## LOC104975830 (Uncharacterized protein), Bos taurus [F1N1Z8]

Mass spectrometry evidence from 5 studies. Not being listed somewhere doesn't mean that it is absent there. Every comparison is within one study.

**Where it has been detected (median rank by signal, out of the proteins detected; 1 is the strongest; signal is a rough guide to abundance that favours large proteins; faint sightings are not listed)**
- milk | rank 72 of 400 (3 studies, 42 to 120)
- Brie cheese (microbial community with Bos taurus) | rank 260 of 1400 (1 study)
- cottage cheese (microbial community with Bos taurus) | rank 200 of 700 (1 study)
- submandibular gland | rank 440 of 3100 (1 study)
- yogurt (microbial community with Bos taurus) | rank 230 of 580 (1 study)
- sour cream (microbial community with Bos taurus) | rank 190 of 400 (1 study)

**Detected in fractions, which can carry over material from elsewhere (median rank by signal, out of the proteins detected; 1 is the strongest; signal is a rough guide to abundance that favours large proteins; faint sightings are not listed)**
- infant formula, extracellular vesicles | rank 90 of 480 (1 study)